# Kcnv2 Potassium voltage-gated channel subfamily V member 2 in Mus musculus

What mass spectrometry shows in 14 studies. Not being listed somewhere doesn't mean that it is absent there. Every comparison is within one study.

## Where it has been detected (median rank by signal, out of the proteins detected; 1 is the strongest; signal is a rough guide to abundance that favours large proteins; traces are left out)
retina — no. 1600 of 4500 (9 studies, middle half 1100 to 2300)
neural retina — no. 2500 of 6200 (2 studies)

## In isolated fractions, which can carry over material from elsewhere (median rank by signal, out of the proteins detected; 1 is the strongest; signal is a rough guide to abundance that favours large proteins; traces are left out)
retina, membranes — no. 760 of 4200 (1 study)

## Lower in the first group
CD3/CD28 activation for 48 h vs non-stimulated, empty vector [primary CD4+ T cells from mice transduced with an empty vector]: 1.5-fold (n=4)
rd10 retinal degeneration vs wild type, both dark-reared [retina of dark-reared C57BL/6J mice at about postnatal day 37]: 1.5-fold (n=4)

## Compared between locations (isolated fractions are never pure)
outer nuclear layer vs photoreceptor segments, in control mice [Mus musculus]: 8.1-fold lower (n=6)